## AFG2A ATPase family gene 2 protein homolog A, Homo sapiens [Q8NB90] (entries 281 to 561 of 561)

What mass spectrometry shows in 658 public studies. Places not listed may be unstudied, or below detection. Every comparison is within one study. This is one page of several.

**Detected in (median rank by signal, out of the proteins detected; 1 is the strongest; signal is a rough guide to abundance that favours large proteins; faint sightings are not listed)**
endothelial colony forming cells | rank 3300 of 8300 (1 study)
naive T cells | rank 2700 of 5400 (1 study)
MIA PaCa-2 cells | rank 3000 of 6500 (6 studies, 1400 to 4000)
UM-UC-3 cells | rank 2400 of 4100 (2 studies, 2100 to 2700)
T47D cells | rank 2800 of 5700 (4 studies, 1600 to 4500)
Ramos cells | rank 3000 of 6600 (3 studies, 1700 to 3700)
embryonic stem cells | rank 3100 of 7200 (5 studies, 1000 to 3900)
A431/CCKBR cells | rank 2200 of 3500 (1 study)
NCI-H1975 cells | rank 3300 of 7900 (1 study)
cultured cancer cells | rank 3400 of 8300 (1 study)
liver | rank 2600 of 5000 (4 studies, 1100 to 4400)
colon | rank 2500 of 4600 (2 studies, 480 to 4500)
kidney | rank 3000 of 6400 (1 study)
SK-N-SH cells (Homo sapiens with Severe acute respiratory syndrome coronavirus 2) | rank 2500 of 4600 (1 study)
MelJuSo cells | rank 3000 of 6700 (1 study)
HUVEC | rank 3200 of 7500 (4 studies, 2800 to 3900)
LN-229 cells | rank 2000 of 2900 (1 study)
colon goblet cells | rank 3100 of 6800 (1 study)
CD8+ CAR-T cells | rank 3000 of 6400 (1 study)
SW480 cells | rank 3300 of 7400 (6 studies, 930 to 3800)
skin | rank 2600 of 4700 (3 studies, 2100 to 3000)
OV81.2 cells | rank 3200 of 7200 (1 study)
143B cells | rank 2600 of 4500 (1 study)
adrenal gland | rank 3000 of 6300 (3 studies, 1700 to 4000)
HEK293A cells | rank 2500 of 4400 (1 study)
RPMI-8226 cells | rank 3000 of 6200 (2 studies, 2700 to 3300)
MRC-5 cells | rank 2600 of 4700 (2 studies, 2000 to 3300)
retinal pigment epithelium | rank 3300 of 7100 (1 study)
A549-ACE2 cells (Homo sapiens with Severe acute respiratory syndrome-related coronavirus) | rank 2700 of 4800 (1 study)
hematopoietic stem cells | rank 2300 of 3500 (1 study)
SK-N-BE(2) cells (Homo sapiens with Human alphaherpesvirus 3) | rank 2900 of 5600 (1 study)
diffuse intrinsic pontine glioma cells | rank 2200 of 3300 (1 study)
LNCaP AI cells | rank 3200 of 6700 (1 study)
ES-2 cells | rank 2700 of 4800 (1 study)
HCCLM3 cells | rank 3000 of 5800 (1 study)
iPSC-derived endothelial cells | rank 3200 of 6700 (1 study)
A549 cells (Homo sapiens with Influenza B virus) | rank 2900 of 5300 (1 study)
colorectal tumor | rank 3900 of 10000 (1 study)
BT-474 cells | rank 2900 of 5600 (3 studies, 1900 to 3500)
skin tumor | rank 3200 of 6500 (1 study)
blood | rank 2300 of 3400 (1 study)
KG-1 cells | rank 3100 of 6000 (1 study)
bladder cancer cell lines | rank 2800 of 4900 (1 study)
liver sinusoidal endothelial cells | rank 3300 of 6800 (1 study)
anterior lens capsule | rank 2900 of 5500 (1 study)
brain endothelial cells | rank 3700 of 8500 (1 study)
EA.hy926 cells | rank 3500 of 7900 (2 studies, 3500 to 3600)
bronchoalveolar lavage fluid | rank 2700 of 4600 (1 study)
medulloblastoma tumor | rank 3600 of 8300 (1 study)
Calu-3 cells | rank 3500 of 7400 (2 studies, 2600 to 4300)
VCaP cells | rank 3400 of 7100 (1 study)
low-grade serous ovarian carcinoma cell lines | rank 3000 of 5500 (1 study)
HEK293 Flp-In cells | rank 3700 of 8400 (1 study)
Flp-In 293 cells | rank 3500 of 7700 (1 study)
NLF cells | rank 2400 of 3600 (1 study)
KM12 cells | rank 3300 of 6700 (1 study)
BT-20 cells | rank 3600 of 8100 (1 study)
iPSC-derived cardiac cells | rank 3400 of 6800 (1 study)
SK-MEL-28 cells | rank 4200 of 11000 (1 study)
peripheral blood mononuclear cells | rank 3100 of 5900 (3 studies, 2700 to 3400)
enteroids | rank 3200 of 6300 (1 study)
aortic endothelial cells | rank 3800 of 8600 (1 study)
HFF-1 cells | rank 3500 of 7200 (2 studies)
exocrine pancreas | rank 3400 of 6700 (1 study)
Caco-2 cells (Homo sapiens with Severe acute respiratory syndrome coronavirus 2) | rank 3300 of 6300 (2 studies, 2400 to 4100)
CD34+ hematopoietic stem/progenitor cells | rank 3500 of 7000 (1 study)
dermal fibroblasts | rank 3200 of 5900 (5 studies, 1500 to 3600)
aortic smooth muscle cells | rank 3000 of 5300 (1 study)
iPSC-derived neural cells | rank 3800 of 8300 (1 study)
QBI-293 cells | rank 3500 of 7000 (1 study)
articular chondrocytes | rank 3600 of 7200 (1 study)
medulloblastoma | rank 3700 of 7700 (2 studies, 3600 to 3800)
neural progenitor cells | rank 3200 of 5700 (3 studies, 490 to 3400)
KURAMOCHI cells | rank 3000 of 5100 (1 study)
skin fibroblasts | rank 3000 of 5000 (4 studies, 2300 to 4700)
sperm | rank 3500 of 6800 (2 studies, 3300 to 3700)
MRC-5 cells (Homo sapiens with Simian adenovirus Y25 with Severe acute respiratory syndrome coronavirus 2) | rank 3300 of 5900 (1 study)
CD4+ CAR-T cells | rank 3100 of 5100 (1 study)
DKFZ-BT66 cells | rank 3200 of 5700 (1 study)
iPSC-derived macrophages | rank 4100 of 9100 (1 study)
skull bone marrow | rank 2900 of 4300 (1 study)
AMO-1 cells | rank 3200 of 5300 (1 study)
AML cells | rank 3500 of 6600 (1 study)
pancreatic tumor | rank 4000 of 8200 (2 studies, 3900 to 4100)
brain | rank 3100 of 5100 (2 studies, 2100 to 4100)
pericytes | rank 3500 of 6500 (1 study)
memory T cells | rank 3300 of 5500 (1 study)
RPE1 cells | rank 3100 of 5100 (2 studies, 2800 to 3500)
skin organoid epidermis | rank 3700 of 7100 (1 study)
lung | rank 4100 of 8800 (3 studies, 3600 to 4600)
Panc-1 cells | rank 3600 of 6600 (5 studies, 2300 to 3900)
esophagus | rank 3400 of 5900 (2 studies, 3100 to 3700)
pancreatic stellate cells | rank 2900 of 4200 (1 study)
SW620 cells | rank 3700 of 6800 (3 studies, 3600 to 4000)
liver endothelial cells | rank 4200 of 8400 (1 study)
kidney endothelial cells | rank 4200 of 8500 (1 study)
cerebral organoids | rank 3700 of 6800 (3 studies, 3600 to 4100)
tumor pericytes | rank 3400 of 5600 (1 study)
blood outgrowth endothelial cells | rank 4100 of 8300 (1 study)
PNT1A cells | rank 3300 of 5300 (1 study)
mammary xenograft tumor (Homo sapiens with Mus musculus) | rank 4100 of 8100 (1 study)
dermal lymphatic endothelial cells | rank 3100 of 4600 (1 study)
lung endothelial cells | rank 4200 of 8500 (1 study)
Capan-2 cells | rank 3200 of 4900 (1 study)
TT cells | rank 4100 of 8100 (1 study)
H9 embryonic stem cells | rank 3100 of 4600 (1 study)
bronchial epithelial cells | rank 3400 of 5500 (1 study)
HPAF-II cells | rank 3300 of 4900 (1 study)
carotid atherosclerotic plaque | rank 3100 of 4400 (1 study)
COR-L24 cells | rank 4300 of 8500 (1 study)
AGS cells | rank 3400 of 5300 (3 studies, 3300 to 4500)
bronchial epithelial cells (Homo sapiens with Severe acute respiratory syndrome coronavirus 2) | rank 3400 of 5400 (1 study)
Merkel cell carcinoma xenograft tumor (Homo sapiens with Mus musculus) | rank 4800 of 11000 (1 study)
KM12C cells | rank 3900 of 6800 (1 study)
SU.86.86 cells | rank 4200 of 7900 (1 study)
pluripotent stem cells | rank 3500 of 5600 (1 study)
KYSE-270 cells | rank 4300 of 8300 (1 study)
pericytes (Homo sapiens with Human immunodeficiency virus 1 with Severe acute respiratory syndrome coronavirus 2) | rank 3800 of 6500 (1 study)
cardiac endothelial cells | rank 4400 of 8400 (1 study)
bronchial epithelial cells (Homo sapiens with Severe acute respiratory syndrome-related coronavirus) | rank 3500 of 5400 (1 study)
pericytes (Homo sapiens with Severe acute respiratory syndrome coronavirus 2) | rank 3800 of 6500 (1 study)
HEK293T cells (Homo sapiens with Severe acute respiratory syndrome coronavirus 2) | rank 3500 of 5200 (1 study)
prostate cancer organoids | rank 4000 of 7100 (1 study)
A431 cells | rank 4300 of 8000 (2 studies, 3500 to 5000)
brain organoids (Homo sapiens with Oropouche virus) | rank 3500 of 5200 (1 study)
vertebra | rank 3700 of 5700 (1 study)
skull | rank 3500 of 5100 (1 study)
umbilical vein endothelial cells | rank 4000 of 6500 (1 study)
colorectal cancer organoids | rank 3900 of 6400 (1 study)
LX-2 cells | rank 4200 of 7300 (2 studies, 3900 to 4600)
liver metastasis | rank 4200 of 7000 (1 study)
HMC3 cells | rank 4500 of 8100 (2 studies, 3700 to 5200)
telencephalic organoids | rank 3800 of 5900 (1 study)
exocrine pancreas parenchyma | rank 3800 of 5900 (1 study)
hepatic stellate cells | rank 4000 of 6400 (1 study)
induced neurons | rank 4400 of 7600 (3 studies, 2600 to 4500)
mobilized peripheral blood CD34+ cells | rank 4600 of 8300 (1 study)
cardiac organoids | rank 4100 of 6600 (1 study)
midbrain organoids | rank 4000 of 6300 (1 study)
leukemic stem/progenitor cells | rank 4600 of 7800 (1 study)
peripheral blood leukemia cells | rank 3900 of 5800 (1 study)
pancreatic islets | rank 4300 of 6900 (1 study)
granulosa cells | rank 3900 of 5700 (1 study)
ovarian tumor | rank 4700 of 8100 (2 studies, 4300 to 5200)
metastatic pancreatic ductal adenocarcinoma tumor | rank 4400 of 7000 (1 study)
HUVEC-CS cells | rank 4100 of 5900 (1 study)
IMR-90 cells | rank 4600 of 7500 (1 study)
jejunal enteroids | rank 4400 of 6700 (1 study)
tumor | rank 4200 of 6200 (1 study)
pancreatic neuroendocrine neoplasm | rank 4500 of 7000 (1 study)
PEO1 cells | rank 4300 of 6300 (1 study)
germinal vesicle oocytes | rank 4200 of 6000 (1 study)
LS1034 cells | rank 4800 of 7900 (1 study)
iPSC-derived midbrain progenitor cells | rank 4500 of 6700 (1 study)
patient-derived tumoroids | rank 4500 of 6600 (1 study)
breast | rank 4800 of 7300 (1 study)
SW1463 cells | rank 5200 of 8600 (1 study)
microglia | rank 4900 of 7200 (1 study)
iPSC-derived dopaminergic neurons | rank 5900 of 8800 (1 study)

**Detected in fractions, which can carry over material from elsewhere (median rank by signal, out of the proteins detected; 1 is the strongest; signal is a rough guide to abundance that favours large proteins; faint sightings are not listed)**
HEK293F cells, cytoplasm | rank 480 of 5700 (1 study)
fibroblasts, cytosol | rank 790 of 6100 (1 study)
fibroblasts, cytosol (Homo sapiens with Murine respirovirus) | rank 800 of 5900 (1 study)
RPE1 cells, chromatin | rank 760 of 4600 (1 study)
HEK293F cells, nucleus | rank 870 of 5100 (1 study)
vascular smooth muscle cells, extracellular vesicles | rank 780 of 3900 (1 study)
fibroblasts, organelles (Homo sapiens with Murine respirovirus) | rank 1300 of 6700 (1 study)
fibroblasts, organelles | rank 1300 of 6700 (1 study)
HEK293T cells, microsomes | rank 1400 of 6400 (1 study)
K562 cells, NP-40-soluble fraction | rank 1400 of 5400 (1 study)
Huh7 cells, cytoplasm | rank 1600 of 5700 (1 study)

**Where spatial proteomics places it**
nucleus (UniProt gives cytoplasm and mitochondrion) | U2OS cells, Flp-In 293 cells

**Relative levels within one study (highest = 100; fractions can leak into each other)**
autonomic ganglia cancer cell lines 100, haematopoietic and lymphoid cancer cell lines 66, thyroid cancer cells 65, kidney cancer cell lines 65, down to upper aerodigestive tract cancer cell lines 42
MDA-MB-231 cells 100, BT-549 cells 94, MDA-MB-453 cells 76, HCC1937 cells 69, down to SUM185PE cells 51
SET-2 cells 100, EOL-1 cells 91, OCI-AML2 cells 87, OCI-AML5 cells 79, down to KG-1 cells 36
A375 cells 100, RPMI-7951 cells 73, SH-4 cells 69, G-361 cells 55, down to SK-MEL-3 cells 15
SK-N-AS cells 100, Jurkat cells 73, HEK293T cells 46, CAL-33 cells 44
K562 cells 100, NCI-H2030 cells 89, Jurkat cells 88, SK-MEL-147 cells 87, down to MCF7 cells 38
AsPC-1 cells 100, Panc 10.05 cells 85, MIA PaCa-2 cells 74, HPAC cells 58, down to PANC-1 cells 51
K562 cells 100, Jurkat cells 61, HEK293 cells 46, U2OS cells 42, down to HepG2 cells 4
NIH:OVCAR-3 cells 100, SK-OV-3 cells 87, IGROV1 cells 85, OVSAHO cells 77, down to CaOV3 cells 33
fractions of neural stem cells: nucleus 100, whole 51, cytosol 37
K562 cells 100, NOMO-1 cells 41, MOLM-16 cells 41
fractions of MDA-MB-231 cells: small extracellular vesicles 100, blebbisomes 29, motile vesicles 27, large extracellular vesicles 19

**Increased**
BT-549 triple-negative breast cancer cells vs non-tumorigenic MCF-10A cells, in human BT-549 breast cancer cells vs human MCF-10A breast epithelial cells: 1.6× (n=9)
SARS-CoV-2 infection (24 h) vs mock, in human Calu-3 cells: 1.6× (n=3)
formalin fixation vs fresh-frozen, 120 min heat incubation, in human HEK293 cells: 9.4× (n=4)
E326K GCase overexpression vs empty vector, in human Flp-In T-REx HEK293 cells inducibly expressing V5-FLAG-tagged GCase or empty vector: 1.4× (n=2)
L444P GCase overexpression vs empty vector, in human Flp-In T-REx HEK293 cells inducibly expressing V5-FLAG-tagged GCase or empty vector: 1.4× (n=2)
narciclasine (24 h) vs DMSO, in human HMC3 microglial cells: 1.7× (n=3)
chronic BRAF-inhibitor resistant vs parental, both DMSO-treated, in human K029A melanoma cells: 1.7× (n=3)
hypoxia (1% O2, 48 h) then 5-day normoxic recovery vs normoxia at day 25, in iPSC-derived kidney organoids at day 25 of differentiation: quantified only in d25 post-hypoxia (n=4)
hepatocellular carcinoma tumor vs adjacent non-tumor tissue, in liver tissue from patients with hepatocellular carcinoma: 1.8× (n=124)
MDA-MB-231 triple-negative breast cancer cells vs non-tumorigenic MCF-10A cells, in human MDA-MB-231 breast cancer cells vs human MCF-10A breast epithelial cells: 1.6× (n=9)
radioresistant OE33R vs parental radiosensitive OE33P, in human OE33 oesophageal adenocarcinoma cells: 1.7× (n=4)
vemurafenib-resistant vs vemurafenib-sensitive parental cells, in human RKO colon carcinoma cells: 1.6× (n=7)

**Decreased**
6 Gy irradiation (48 h) vs untreated, in PBRM1 knockout cells, in human 1BR3-hTERT immortalized fibroblasts: 1.3× (n=2)
adipogenic differentiation (14 days) vs undifferentiated, in human bone marrow-derived mesenchymal stromal cells expanded in culture: 2.1× (n=5)
cortical organoids (IDMA medium) vs undifferentiated iPSCs, in 10-week cortical organoids differentiated from human induced pluripotent stem cells vs human induced pluripotent stem cells (UCLiOO017-A-1 line): 6.1× (n=3)
120 days of differentiation vs undifferentiated stem cells, in human neocortex-derived neuroepithelial stem cell cultures: 1.8× (n=2)
MRPS27 knockout vs wild type, in human HEK293 cells: 2.2× (n=4)
HCMV infection (72 h) vs mock, in wild-type cells, in human HFF-1 foreskin fibroblasts: 1.5× (n=4)
PSTK knockout vs wild type, both treated with BSO, in human HT-1080 cells: 1.5× (n=5)
PHD2 and GSTP1 double knockout vs control, in human HT29 colorectal cancer cells: 1.6× (n=3)
ionizing radiation-induced senescence vs proliferating cells, in human hTERT RPE-1 retinal pigment epithelial cells: 1.9× (n=4)
day 7 vs day 0 of differentiation, in human imBMEP-A immortalized bone marrow erythroid progenitor cells: 3.9× (n=8)
induced hepatocytes vs iPSCs, both control, in induced hepatocytes differentiated from human iPSCs in culture vs human induced pluripotent stem cells: 1.7× (n=5)
day 17 of differentiation vs day 0, in human induced pluripotent stem cells differentiated into keratinocytes in culture: 1.5× (n=5)
day 7 of neuronal differentiation vs undifferentiated iPSCs, in human KOLF2.1J iPSCs differentiated into neurons in culture: 1.8× (n=5)
day 10 of neuronal differentiation vs undifferentiated iPSCs, in human KOLF2.1J iPSCs differentiated into neurons in culture: 2.1× (n=5)
day 14 of neuronal differentiation vs undifferentiated iPSCs, in human KOLF2.1J iPSCs differentiated into neurons in culture: 2.6× (n=5)
day 21 of neuronal differentiation vs undifferentiated iPSCs, in human KOLF2.1J iPSCs differentiated into neurons in culture: 2.5× (n=5)
day 28 of neuronal differentiation vs undifferentiated iPSCs, in human KOLF2.1J iPSCs differentiated into neurons in culture: 2.5× (n=5)
day 7 of differentiation vs day 0 iPSCs, in human Ff-I01 iPSCs differentiated into hepatocyte-like cells in 2D culture: 1.4× (n=3)
basal-out suspension culture vs Matrigel culture, both in differentiation medium for 6 days, in human jejunal enteroids derived from adult stem cells: 2.1× (n=4)
apical-out suspension culture vs Matrigel culture, both in differentiation medium for 6 days, in human jejunal enteroids derived from adult stem cells: 2.4× (n=4)
differentiation day 3 (72 h) vs proliferating myoblasts (day -1), in immortalized human KM155C25 skeletal muscle satellite cells: 1.3× (n=3)
differentiation day 4 (96 h) vs proliferating myoblasts (day -1), in immortalized human KM155C25 skeletal muscle satellite cells: 1.3× (n=3)
10 nM R1881 vs ethanol vehicle, in human LNCaP cells grown in charcoal-stripped serum medium: 1.7× (n=3)
day 15 of differentiation vs day 0, wild type, in human LUHMES cells differentiated towards neurons in culture: 2.4× (n=3)
radioresistant vs parental (radiosensitive), in human MDA-MB-231 triple-negative breast cancer cells: 1.6× (n=3)
500 nM brequinar (7 days) vs DMSO, in human PaTu-8902 pancreatic cancer cells: 1.9× (n=3)
5 uM brequinar (7 days) vs DMSO, in human PaTu-8902 pancreatic cancer cells: 2.1× (n=3)
doxycycline-induced EWSR1-FLI1 knockdown vs untreated, in human POE Ewing sarcoma cells with doxycycline-inducible EWSR1-FLI1 shRNA: 1.5× (n=3)
day 8 vs day 0 of neuronal induction, 2D culture, in human ReNcell neural stem cells differentiated into neurons: 1.3× (n=2)
doxycycline-induced EWSR1-FLI1 knockdown vs untreated, in human RH-1 Ewing sarcoma cells with doxycycline-inducible EWSR1-FLI1 shRNA: 1.5× (n=3)
CTCF degradation by IAA (24 h) vs untreated, in human SEM B-cell acute lymphoblastic leukemia cells carrying an auxin-inducible degron on CTCF: 1.3× (n=3)
CTCF degradation by IAA (48 h) vs untreated, in human SEM B-cell acute lymphoblastic leukemia cells carrying an auxin-inducible degron on CTCF: 1.4× (n=3)
retinoic acid (7 days) vs vehicle, in human SH-SY5Y neuroblastoma cells: quantified only in vehicle 7 d (n=3)
differentiated vs undifferentiated, wild type, in human SH-SY5Y neuroblastoma cells: 1.5× (n=3)
retinoic acid in 10% FBS for 6 days vs undifferentiated, in human SH-SY5Y neuroblastoma cells: 1.6× (n=3)
SW620 vs SW480 cells, in human SW620 colorectal adenocarcinoma cells vs human SW480 colorectal adenocarcinoma cells: 1.4× (n=3)
day 90 vs day 60, in intact dorsal forebrain-enriched telencephalic organoids grown from human H9 embryonic stem cells: 1.4× (n=3)
PMA-differentiated M0 macrophages vs undifferentiated THP-1 monocytes, in PMA-differentiated human THP-1 macrophages vs human THP-1 cells: 1.8× (n=3)

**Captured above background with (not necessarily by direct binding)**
3xFLAG-AMBRA1 pull-down vs 3xFLAG alone, in anti-FLAG pull-downs from human BT-16 atypical teratoid rhabdoid tumor cells: 2× (n=5)
3xFLAG-AMBRA1 pull-down vs 3xFLAG alone, both with pevonedistat, in anti-FLAG pull-downs from human CHLA-266 atypical teratoid rhabdoid tumor cells: 2.1× (n=5)
RAF1 catalytic domain-TurboID vs GFP-TurboID, both in full medium, in streptavidin pull-downs of biotinylated proteins from human cells with doxycycline-inducible TurboID fusions: 3.2× (n=3)
RAF1 catalytic domain-TurboID vs GFP-TurboID, both amino acid starved for 30 min, in streptavidin pull-downs of biotinylated proteins from human cells with doxycycline-inducible TurboID fusions: 2.7× (n=3)
ADAR1 p110 wild-type bait vs GFP control bait, no interferon, in tagged-bait pull-downs from human Flp-In T-REx 293 cells: quantified only in p110 WT untreated (n=3)
ADAR1 p150 wild-type bait vs GFP control bait, no interferon, in tagged-bait pull-downs from human Flp-In T-REx 293 cells: quantified only in p150 WT untreated (n=2)
ADAR1 p110 wild-type bait vs GFP control bait, interferon treated, in tagged-bait pull-downs from human Flp-In T-REx 293 cells: quantified only in p110 WT IFN (n=3)
ADAR1 p150 wild-type bait vs GFP control bait, interferon treated, in tagged-bait pull-downs from human Flp-In T-REx 293 cells: quantified only in p150 WT IFN (n=3)
BirA-ADAR1 p150 vs BirA-GFP, both interferon alpha 2a treated, in BioID proximity-labeling pull-downs from human Flp-In T-REx 293 cells: quantified only in p150 IFN (n=3)
anti-PDZD8 immunoprecipitation vs no-antibody control, in immunoprecipitates from DSP-crosslinked human HCT116 cells: 3× (n=3)
anti-Protrudin immunoprecipitation vs no-antibody control, in immunoprecipitates from DSP-crosslinked human HCT116 cells: 4.7× (n=3)
C1orf109-GFP pull-down vs untagged control, in anti-GFP pull-downs from human HCT116 cells: 14× (n=3)
CINP-GFP pull-down vs untagged control, in anti-GFP pull-downs from human HCT116 cells: 17× (n=3)
UTP4-GFP pull-down vs control, in anti-GFP pull-downs from human HCT116 cells: 2.6× (n=3)
GTPBP4-GFP pull-down vs untagged control, in anti-GFP pull-downs from human HCT116 cells: 9.1× (n=3); this study has 2 more such comparisons
ZCCHC4-GFP pull-down vs GFP alone, in anti-GFP pull-downs from human HEK293 cells expressing ZCCHC4-GFP vs anti-GFP pull-downs from human HEK293 cells expressing GFP: quantified only in ZCCHC4-GFP (n=6)
FNIP2 pull-down vs empty vector, in affinity pull-downs from human HEK293 cells: quantified only in FNIP2 bait (n=3)
L444P GCase pull-down vs empty vector control, in anti-FLAG pull-downs from human Flp-In T-REx HEK293 cells inducibly expressing V5-FLAG-tagged GCase or empty vector: 3.7× (n=2)
EPOP C-terminal mutant pull-down vs GFP alone, in anti-FLAG pull-downs from human HEK293 cells stably expressing FLAG-HA-EPOP vs anti-FLAG pull-downs from human HEK293 cells stably expressing FLAG-HA-GFP: 3.3× (n=4)
Strep-tagged ubiquitin pull-down vs empty beads, in Strep-Tactin pull-downs from human HEK293T whole cell extract: quantified only in Ub wild type (n=3)
CEP70 CC1-2 fragment pull-down vs RAF1 control pull-down, in anti-FLAG pull-downs from human HEK293T cells transfected with N-terminal Strep-Flag-tagged constructs: 24× (n=6)
FLAG-SpCas9 wild type pull-down vs FLAG empty vector, in anti-FLAG pull-downs from human HEK293T cells: 5.7× (n=3)
FLAG-SpCas9 EAAE mutant pull-down vs FLAG empty vector, in anti-FLAG pull-downs from human HEK293T cells: 3.4× (n=2)
TRIM24 pull-down vs IgG, in RIME pull-downs from human MCF-7 cells: 4× (n=4)
His6-Max pull-down vs His6-GFP control pull-down, in His6-tagged bait pull-downs on m-IMAC columns from human MCF-7 cell lysate: 3.5× (n=3, technical repeats)
SpCas9-Flag pull-down vs empty-vector control pull-down, in anti-FLAG pull-downs from human MDA-MB-231 cells: 3.1× (n=3)

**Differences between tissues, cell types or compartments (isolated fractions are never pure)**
nucleus vs cytosol, resting cells, in Homo sapiens CD4+ T cells: 3.6× lower (n=3)
membrane/organelle fraction vs cytosol, resting cells, in Homo sapiens CD4+ T cells: 3.1× lower (n=3)
cultured fibroblasts vs cultured keratinocytes, in Homo sapiens: 2× higher (n=5)
nuclear fraction vs cytoplasmic fraction, in Homo sapiens HEK293F cells: 1.7× lower (n=4)
microsomes vs cell lysate, in human HEK293T cells expressing cleavable epitope-tagged REEP5: 1.5× higher (n=3)
microsomes vs cell lysate, in human HEK293T cells expressing cleavable epitope-tagged SEC61b: 1.6× higher (n=3)
HepG2 cells vs PH5CH hepatocytes, in Homo sapiens: 1.5× lower (n=3)
KURAMOCHI vs OVSAHO cells, in Homo sapiens: 1.7× lower (n=6)
KURAMOCHI vs NIHOVCAR3 cells, in Homo sapiens: 2.2× lower (n=6)
liver sinusoidal endothelial cells vs hepatocytes, in Homo sapiens: 5.7× higher (n=3)
MoVes vs small EVs, in extracellular vesicles from human MDA-MB-231 breast cancer cells: 3.7× lower (n=3)
nucleus vs whole cell input, in human neural stem cells: 1.9× higher (n=4)
nucleus vs cytosol, in human neural stem cells: 2.6× higher (n=4)
hSYN1::dTomato+ neurons vs SOX2::EGFP+ progenitors at day 40, in Homo sapiens: 2.3× lower (n=3)
whole adipose tissue vs stromal vascular fraction, in Homo sapiens: 1.9× higher (n=7)

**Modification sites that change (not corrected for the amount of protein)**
K674 acetylation (Q8NB90): HDAC3 knockout with catalytically inactive HDAC3 vs wild type, in human HAP1 cells: 1.3× lower (n=3)
S13 phosphorylation (Q8NB90): 10% serum (10 min) vs untreated, in human DLD-1 cells: 3.3× higher (n=4)
S149 phosphorylation (Q8NB90): 10% serum (10 min) vs untreated, in human BT-474 cells: 73× higher (n=4)
S18 phosphorylation (Q8NB90): 30 min anti-IgM stimulation vs unstimulated, both with DMSO solvent, in human BL-2 Burkitt lymphoma cells: 1.6× lower (n=2)
S274 phosphorylation (Q8NB90): brigatinib (2.5 µM, 24 h) vs untreated, in human OVCAR-8 ovarian cancer cells: 1.6× higher (n=3)
S34 phosphorylation (Q8NB90): vvDD-IL2 vaccinia virus infection vs mock, in human PANC-1 pancreatic carcinoma cells: 2× higher (n=4)
S37 phosphorylation (Q8NB90): 10% serum (10 min) vs untreated, in human cardiac myocytes (HCM) in culture: 11× higher (n=4)